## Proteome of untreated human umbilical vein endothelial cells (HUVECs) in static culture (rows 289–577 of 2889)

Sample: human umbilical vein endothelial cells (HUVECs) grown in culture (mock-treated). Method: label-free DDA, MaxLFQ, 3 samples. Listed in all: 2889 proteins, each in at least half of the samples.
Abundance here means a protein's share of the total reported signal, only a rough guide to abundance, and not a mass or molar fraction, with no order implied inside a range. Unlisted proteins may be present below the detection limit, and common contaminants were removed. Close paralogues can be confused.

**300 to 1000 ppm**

| gene name | protein |
| --- | --- |
| ABCE1 | ATP-binding cassette sub-family E member 1 |
| ACAT2 | Acetyl-CoA acetyltransferase, cytosolic |
| ACSL3 | Fatty acid CoA ligase Acsl3 |
| ACTR1A | Alpha-centractin |
| ACTR2 | Actin-related protein 2 |
| ACTR3 | Actin-related protein 3 |
| ADH5 | Alcohol dehydrogenase class-3 |
| AHSA1 | Activator of 90 kDa heat shock protein ATPase homolog 1 |
| AK2 | Adenylate kinase 2, mitochondrial |
| AKR1A1 | Aldo-keto reductase family 1 member A1 |
| ALDH18A1 | Delta-1-pyrroline-5-carboxylate synthase |
| ALDH7A1 | Alpha-aminoadipic semialdehyde dehydrogenase |
| ALYREF | THO complex subunit 4 |
| ANP32B | Acidic leucine-rich nuclear phosphoprotein 32 family member B |
| ANXA4 | Annexin A4 |
| AP2B1 | AP-2 complex subunit beta |
| ARCN1 | Coatomer subunit delta |
| ARF1/ARF3 | ADP-ribosylation factor 1 |
| ARPC2 | Actin-related protein 2/3 complex subunit 2 |
| ASNS | Asparagine synthetase [glutamine-hydrolyzing] |
| ATP1A1 | Sodium/potassium-transporting ATPase subunit alpha-1 |
| ATP2A2 | Sarcoplasmic/endoplasmic reticulum calcium ATPase 2 |
| ATP6V1A | V-type proton ATPase catalytic subunit A |
| BANF1 | Barrier-to-autointegration factor |
| BASP1 | Brain acid soluble protein 1 |
| BZW1 | eIF5-mimic protein 2 |
| C1QBP | Complement component 1 Q subcomponent-binding protein, mitochondrial |
| CAD | Multifunctional protein CAD |
| CAPG | Macrophage-capping protein |
| CAPN2 | Calpain-2 catalytic subunit |
| CAPZA1 | F-actin-capping protein subunit alpha-1 |
| CAPZB | F-actin-capping protein subunit beta |
| CBR1 | Carbonyl reductase [NADPH] 1 |
| CBX3 | Chromobox protein homolog 3 |
| CBX5 | Chromobox protein homolog 5 |
| CDC37 | Hsp90 co-chaperone Cdc37 |
| CDV3 | Protein CDV3 homolog |
| CMPK1 | UMP-CMP kinase |
| COLGALT1 | Procollagen galactosyltransferase 1 |
| COPB1 | Coatomer subunit beta |
| COPB2 | Coatomer subunit beta' |
| COPG1 | Coatomer subunit gamma-1 |
| CORO1C | Coronin-1C |
| COTL1 | Coactosin-like protein |
| CSTB | Cystatin-B |
| CTTN | Src substrate cortactin |
| DARS1 | Aspartate--tRNA ligase, cytoplasmic |
| DDOST | Dolichyl-diphosphooligosaccharide--protein glycosyltransferase 48 kDa subunit |
| DDX1 | ATP-dependent RNA helicase DDX1 |
| DDX17 | Probable ATP-dependent RNA helicase DDX17 |
| DDX21 | Nucleolar RNA helicase 2 |
| DEK | Protein DEK |
| DNM1L | Dynamin-1-like protein |
| DPYSL2 | Dihydropyrimidinase-related protein 2 |
| EEA1 | Early endosome antigen 1 |
| EFTUD2 | 116 kDa U5 small nuclear ribonucleoprotein component |
| EIF2S2 | Eukaryotic translation initiation factor 2 subunit 2 |
| EIF2S3/EIF2S3B | Eukaryotic translation initiation factor 2 subunit 3 |
| EIF3C/EIF3CL | Eukaryotic translation initiation factor 3 subunit C |
| EIF3E | Eukaryotic translation initiation factor 3 subunit E |
| EIF3F | Eukaryotic translation initiation factor 3 subunit F |
| EIF3H | Eukaryotic translation initiation factor 3 subunit H |
| EIF3I | Eukaryotic translation initiation factor 3 subunit I |
| EIF4A3 | Eukaryotic initiation factor 4A-III |
| EIF4B | Eukaryotic translation initiation factor 4B |
| EIF4H | Eukaryotic translation initiation factor 4H |
| ELAVL1 | ELAV-like protein 1 |
| ERH | Enhancer of rudimentary homolog |
| ERP29 | Endoplasmic reticulum resident protein 29 |
| ESYT1 | Extended synaptotagmin-1 |
| ETF1 | Eukaryotic peptide chain release factor subunit 1 |
| FARSB | Phenylalanine--tRNA ligase beta subunit |
| FBL | rRNA 2'-O-methyltransferase fibrillarin |
| FDPS | Farnesyl pyrophosphate synthase |
| FEN1 | Flap endonuclease 1 |
| FSCN1 | Fascin |
| FXR1 | RNA-binding protein FXR1 |
| G3BP1 | Ras GTPase-activating protein-binding protein 1 |
| GBE1 | 1,4-alpha-glucan-branching enzyme |
| GCN1 | Stalled ribosome sensor GCN1 |
| GFM1 | Elongation factor G, mitochondrial |
| GFPT1 | Glutamine--fructose-6-phosphate aminotransferase [isomerizing] 1 |
| GLRX3 | Glutaredoxin-3 |
| GNAI2 | Guanine nucleotide-binding protein G(i) subunit alpha-2 |
| GNB2 | Guanine nucleotide-binding protein G(I)/G(S)/G(T) subunit beta-2 |
| GNPDA1 | Glucosamine-6-phosphate deaminase 1 |
| GOT1 | Aspartate aminotransferase, cytoplasmic |
| GPD2 | Glycerol-3-phosphate dehydrogenase, mitochondrial |
| GSPT1 | Eukaryotic peptide chain release factor GTP-binding subunit ERF3A |
| GSTM3 | Glutathione S-transferase Mu 3 |
| H2BC21/H2BC3/H2BC17/… | Histone H2B type 2-E |
| H3C1/H3-4/H3-5 | Histone H3.1 |
| HADHB | Trifunctional enzyme subunit beta, mitochondrial |
| HARS1 | Histidine--tRNA ligase, cytoplasmic |
| HDGF | Hepatoma-derived growth factor |
| HEXB | Beta-hexosaminidase subunit beta |
| HINT1 | Adenosine 5'-monophosphoramidase HINT1 |
| HMGA1 | High mobility group protein HMG-I/HMG-Y |
| HMGB2 | High mobility group protein B2 |
| HNRNPAB | Heterogeneous nuclear ribonucleoprotein A/B |
| HNRNPDL | Heterogeneous nuclear ribonucleoprotein D-like |
| HNRNPF | Heterogeneous nuclear ribonucleoprotein F |
| HNRNPUL2 | Heterogeneous nuclear ribonucleoprotein U-like protein 2 |
| HP1BP3 | Heterochromatin protein 1-binding protein 3 |
| HSD17B10 | 3-hydroxyacyl-CoA dehydrogenase type-2 |
| IDH1 | Isocitrate dehydrogenase [NADP] cytoplasmic |
| IFI16 | Gamma-interferon-inducible protein 16 |
| IGF2BP2 | Insulin-like growth factor 2 mRNA-binding protein 2 |
| IGF2R | Cation-independent mannose-6-phosphate receptor |
| ILF2 | Interleukin enhancer-binding factor 2 |
| IMMT | MICOS complex subunit MIC60 |
| IPO5 | Importin-5 |
| ITGA3 | Integrin alpha-3 |
| ITGB1 | Integrin beta-1 |
| KIF5B | Kinesin-1 heavy chain |
| LAP3 | Cytosol aminopeptidase |
| MACROH2A1 | Core histone macro-H2A.1 |
| MAP1B | Microtubule-associated protein 1B |
| MAPRE1 | Microtubule-associated protein RP/EB family member 1 |
| MARS1 | Methionine--tRNA ligase, cytoplasmic |
| MCM2 | DNA replication licensing factor MCM2 |
| MCM3 | DNA replication licensing factor MCM3 |
| MCM4 | DNA replication licensing factor MCM4 |
| MCM5 | DNA replication licensing factor MCM5 |
| MCM6 | DNA replication licensing factor MCM6 |
| MYL12B/MYL9 | Myosin regulatory light chain 12B |
| MYO1C | Unconventional myosin-Ic |
| NACA | Nascent polypeptide-associated complex subunit alpha, muscle-specific form |
| NANS | N-acetylneuraminate-9-phosphate synthase |
| NASP | Nuclear autoantigenic sperm protein |
| NIBAN1 | Protein Niban 1 |
| NIBAN2 | Protein Niban 2 |
| NME1 | Nucleoside diphosphate kinase A |
| NOP56 | Nucleolar protein 56 |
| NOP58 | Nucleolar protein 58 |
| NSF | Vesicle-fusing ATPase |
| NUTF2 | Nuclear transport factor 2 |
| OGDH | 2-oxoglutarate dehydrogenase complex component E1 |
| OLA1 | Obg-like ATPase 1 |
| OPA1 | Dynamin-like GTPase OPA1, mitochondrial |
| PAK2 | Serine/threonine-protein kinase PAK 2 |
| PCBP2 | Poly(rC)-binding protein 2 |
| PCMT1 | Protein-L-isoaspartate(D-aspartate) O-methyltransferase |
| PCNA | Proliferating cell nuclear antigen |
| PDCD5 | Programmed cell death protein 5 |
| PDCD6IP | Programmed cell death 6-interacting protein |
| PEA15 | Astrocytic phosphoprotein PEA-15 |
| PFKP | ATP-dependent 6-phosphofructokinase, platelet type |
| PGLS | 6-phosphogluconolactonase |
| PGRMC1 | Membrane-associated progesterone receptor component 1 |
| PLOD1 | Procollagen-lysine,2-oxoglutarate 5-dioxygenase 1 |
| PLOD2 | Procollagen-lysine,2-oxoglutarate 5-dioxygenase 2 |
| PLOD3 | Multifunctional procollagen lysine hydroxylase and glycosyltransferase LH3 |
| PNP | Purine nucleoside phosphorylase |
| PPA2 | Inorganic pyrophosphatase 2, mitochondrial |
| PRPF8 | Pre-mRNA-processing-splicing factor 8 |
| PSMA1 | Proteasome subunit alpha type-1 |
| PSMA2 | Proteasome subunit alpha type-2 |
| PSMA3 | Proteasome subunit alpha type-3 |
| PSMA4 | Proteasome subunit alpha type-4 |
| PSMA5 | Proteasome subunit alpha type-5 |
| PSMA6 | Proteasome subunit alpha type-6 |
| PSMA7 | Proteasome subunit alpha type-7 |
| PSMB1 | Proteasome subunit beta type-1 |
| PSMB3 | Proteasome subunit beta type-3 |
| PSMC2 | 26S proteasome regulatory subunit 7 |
| PSMC3 | 26S proteasome regulatory subunit 6A |
| PSMC4 | 26S proteasome regulatory subunit 6B |
| PSMC5 | 26S proteasome regulatory subunit 8 |
| PSMC6 | 26S proteasome regulatory subunit 10B |
| PSMD1 | 26S proteasome non-ATPase regulatory subunit 1 |
| PSMD11 | 26S proteasome non-ATPase regulatory subunit 11 |
| PSMD13 | 26S proteasome non-ATPase regulatory subunit 13 |
| PSMD3 | 26S proteasome non-ATPase regulatory subunit 3 |
| PSME1 | Proteasome activator complex subunit 1 |
| PSME2 | Proteasome activator complex subunit 2 |
| PTGES3 | Prostaglandin E synthase 3 |
| PTGR1 | Prostaglandin reductase 1 |
| PUF60 | Poly(U)-binding-splicing factor PUF60 |
| RAB11B | Ras-related protein Rab-11B |
| RAB6A/RAB6B | Ras-related protein Rab-6A |
| RAB7A | Ras-related protein Rab-7a |
| RAC1 | Ras-related C3 botulinum toxin substrate 1 |
| RALY | RNA-binding protein Raly |
| RAP1B/RAP1BL | Ras-related protein Rap-1b |
| RARS1 | Arginine--tRNA ligase, cytoplasmic |
| RBBP7 | Histone-binding protein RBBP7 |
| RBMX | RNA-binding motif protein, X chromosome |
| RECQL | ATP-dependent DNA helicase Q1 |
| RHOA | Transforming protein RhoA |
| RNH1 | Ribonuclease inhibitor |
| RPL10/RPL10L | Large ribosomal subunit protein uL16 |
| RPL11 | Large ribosomal subunit protein uL5 |
| RPL12 | Large ribosomal subunit protein uL11 |
| RPL13 | Large ribosomal subunit protein eL13 |
| RPL13A | Large ribosomal subunit protein uL13 |
| RPL14 | Large ribosomal subunit protein eL14 |
| RPL17 | Large ribosomal subunit protein uL22 |
| RPL18 | Large ribosomal subunit protein eL18 |
| RPL18A | Large ribosomal subunit protein eL20 |
| RPL19 | Large ribosomal subunit protein eL19 |
| RPL21 | Large ribosomal subunit protein eL21 |
| RPL22 | Large ribosomal subunit protein eL22 |
| RPL23 | Large ribosomal subunit protein uL14 |
| RPL23A | Large ribosomal subunit protein uL23 |
| RPL24 | Large ribosomal subunit protein eL24 |
| RPL26 | Large ribosomal subunit protein uL24 |
| RPL27 | Large ribosomal subunit protein eL27 |
| RPL27A | Large ribosomal subunit protein uL15 |
| RPL28 | Large ribosomal subunit protein eL28 |
| RPL30 | Large ribosomal subunit protein eL30 |
| RPL31 | Large ribosomal subunit protein eL31 |
| RPL32 | Large ribosomal subunit protein eL32 |
| RPL35A | Large ribosomal subunit protein eL33 |
| RPL8 | Large ribosomal subunit protein uL2 |
| RPN2 | Dolichyl-diphosphooligosaccharide--protein glycosyltransferase subunit 2 |
| RPS10 | Small ribosomal subunit protein eS10 |
| RPS15A | Small ribosomal subunit protein uS8 |
| RPS16 | Small ribosomal subunit protein uS9 |
| RPS17 | Small ribosomal subunit protein eS17 |
| RPS20 | Small ribosomal subunit protein uS10 |
| RPS21 | Small ribosomal subunit protein eS21 |
| RPS23 | Small ribosomal subunit protein uS12 |
| RPS24 | Small ribosomal subunit protein eS24 |
| RPS25 | Small ribosomal subunit protein eS25 |
| RPS27 | Small ribosomal subunit protein eS27 |
| RPS28 | Small ribosomal subunit protein eS28 |
| RPS5 | Small ribosomal subunit protein uS7 |
| RRBP1 | Ribosome-binding protein 1 |
| RRM1 | Ribonucleoside-diphosphate reductase large subunit |
| RSL1D1 | Ribosomal L1 domain-containing protein 1 |
| RUVBL1 | RuvB-like 1 |
| RUVBL2 | RuvB-like 2 |
| SAR1A | Small COPII coat GTPase SAR1A |
| SARS1 | Serine--tRNA ligase, cytoplasmic |
| SDHA | Succinate dehydrogenase [ubiquinone] flavoprotein subunit, mitochondrial |
| SEC22B | Vesicle-trafficking protein SEC22b |
| SEC31A | Protein transport protein Sec31A |
| SEPTIN11 | Septin-11 |
| SEPTIN2 | Septin-2 |
| SEPTIN7 | Septin-7 |
| SEPTIN9 | Septin-9 |
| SERBP1 | SERPINE1 mRNA-binding protein 1 |
| SERPINE1 | Plasminogen activator inhibitor 1 |
| SF3B1 | Splicing factor 3B subunit 1 |
| SF3B3 | Splicing factor 3B subunit 3 |
| SH3BGRL3 | SH3 domain-binding glutamic acid-rich-like protein 3 |
| SLC25A5 | ADP/ATP translocase 2 |
| SLC3A2 | Amino acid transporter heavy chain SLC3A2 |
| SMS | Spermine synthase |
| SNRNP200 | U5 small nuclear ribonucleoprotein 200 kDa helicase |
| SOD1 | Superoxide dismutase [Cu-Zn] |
| SRI | Sorcin |
| SRP14 | Signal recognition particle 14 kDa protein |
| SRSF1 | Serine/arginine-rich splicing factor 1 |
| SRSF7 | Serine/arginine-rich splicing factor 7 |
| SSBP1 | Single-stranded DNA-binding protein, mitochondrial |
| STMN1 | Stathmin |
| STRAP | Serine-threonine kinase receptor-associated protein |
| SUB1 | Activated RNA polymerase II transcriptional coactivator p15 |
| SUCLG2 | Succinate--CoA ligase [GDP-forming] subunit beta, mitochondrial |
| SUPT16H | FACT complex subunit SPT16 |
| TARS1 | Threonine--tRNA ligase 1, cytoplasmic |
| TBCA | Tubulin-specific chaperone A |
| TFRC | Transferrin receptor protein 1 |
| TGM2 | Protein-glutamine gamma-glutamyltransferase 2 |
| TMPO | Lamina-associated polypeptide 2, isoform alpha |
| TNPO1 | Transportin-1 |
| TOP1 | DNA topoisomerase 1 |
| TPR | Nucleoprotein TPR |
| TPT1 | Translationally-controlled tumor protein |
| TRAP1 | Heat shock protein 75 kDa, mitochondrial |
| TUBB6 | Tubulin beta-6 chain |
| U2AF2 | Splicing factor U2AF 65 kDa subunit |
| UBA2 | SUMO-activating enzyme subunit 2 |
| UBE2I | SUMO-conjugating enzyme UBC9 |
| UBE2M | NEDD8-conjugating enzyme Ubc12 |
| UBE2N/UBE2NL | Ubiquitin-conjugating enzyme E2 N |
| UBE2V1 | Ubiquitin-conjugating enzyme E2 variant 1 |
| UGGT1 | UDP-glucose:glycoprotein glucosyltransferase 1 |
| UQCRC1 | Cytochrome b-c1 complex subunit 1, mitochondrial |
| UQCRC2 | Cytochrome b-c1 complex subunit 2, mitochondrial |
| USO1 | General vesicular transport factor p115 |
| USP5 | Ubiquitin carboxyl-terminal hydrolase 5 |
| VARS1 | Valine--tRNA ligase |
| VPS35 | Vacuolar protein sorting-associated protein 35 |
| WARS1 | Tryptophan--tRNA ligase, cytoplasmic |
| YBX1 | Y-box-binding protein 1 |
| YWHAH | 14-3-3 protein eta |